Equus caballus Nicastrin (NCSTN)

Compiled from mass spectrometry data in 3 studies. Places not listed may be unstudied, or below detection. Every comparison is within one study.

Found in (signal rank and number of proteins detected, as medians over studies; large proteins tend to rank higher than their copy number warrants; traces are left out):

• myofibroblasts | no. 830 of 3200 (1 study)
• articular cartilage | no. 850 of 3000 (1 study)
• superficial digital flexor tendon | no. 1200 of 4600 (1 study)
• deep digital flexor tendon | no. 1300 of 3900 (1 study)
• common digital extensor tendon | no. 1400 of 3800 (1 study)